== Homo sapiens A8K8U1 cDNA FLJ77762, highly similar to Homo sapiens cullin-associated and neddylation-dissociated 1 (CAND1), mRNA ==

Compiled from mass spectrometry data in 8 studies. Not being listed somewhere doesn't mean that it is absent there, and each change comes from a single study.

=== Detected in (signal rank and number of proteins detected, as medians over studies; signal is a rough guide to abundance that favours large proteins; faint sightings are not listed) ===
T2 cells | rank 190 of 4700 (1 study)
coronary artery smooth muscle cells | rank 180 of 3600 (2 studies, 130 to 230)
craniopharyngioma | rank 380 of 5300 (1 study)
hTERT-BJ-5ta fibroblasts | rank 270 of 2300 (1 study)
gingival fibroblasts (Homo sapiens with Human alphaherpesvirus 1) | rank 430 of 5200 (1 study)
liver microtissues | rank 530 of 1300 (1 study)

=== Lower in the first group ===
interferon gamma (M1 polarisation) vs M-CSF-only control, in surface proteins of human monocyte-derived macrophages differentiated in culture from CD14+ blood monocytes: 1.7× (n=2)
interleukin-4 (M2a polarisation) vs M-CSF-only control, in surface proteins of human monocyte-derived macrophages differentiated in culture from CD14+ blood monocytes: 1.6× (n=2)